C-C motif chemokine 22 (CCL22) in Homo sapiens [O00626]

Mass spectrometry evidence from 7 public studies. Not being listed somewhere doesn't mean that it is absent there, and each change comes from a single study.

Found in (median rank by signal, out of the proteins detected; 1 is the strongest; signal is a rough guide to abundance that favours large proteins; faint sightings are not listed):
mature monocyte-derived dendritic cells  rank 280 of 3800 (1 study)
monocyte-derived mature dendritic cells  rank 350 of 3900 (1 study)
myotubes  rank 510 of 2500 (1 study)
microglia  rank 890 of 7200 (1 study)
mature monocyte-derived dendritic cells (Homo sapiens with human herpesvirus 1)  rank 1400 of 3800 (1 study)
mature monocyte-derived dendritic cells (Homo sapiens with human herpesvirus 2)  rank 1400 of 3800 (1 study)
monocyte-derived mature dendritic cells (Homo sapiens with Human alphaherpesvirus 2)  rank 1500 of 3900 (1 study)
monocyte-derived mature dendritic cells (Homo sapiens with Human alphaherpesvirus 1)  rank 1700 of 3900 (1 study)
skin  rank 2000 of 3400 (1 study)

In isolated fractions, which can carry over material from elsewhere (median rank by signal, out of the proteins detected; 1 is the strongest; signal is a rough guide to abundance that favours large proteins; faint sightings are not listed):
C91/PL cells, virions (Homo sapiens with Human T-lymphotropic virus 1)  rank 200 of 2100 (1 study)

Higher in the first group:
human monocyte-derived dendritic cells differentiated in culture from blood monocytes; LPS (1 h) vs untreated: 2.5x (n=5)

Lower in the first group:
human iPSC-derived microglia-like cells; 1000 nM PTN vs untreated: 2.1x (n=4)
monocyte-derived mature dendritic cells generated in culture from human blood; HSV-1 infection (8 h) vs mock infection: 8.1x (n=3)
monocyte-derived mature dendritic cells generated in culture from human blood; HSV-2 infection (8 h) vs mock infection: 6.2x (n=3)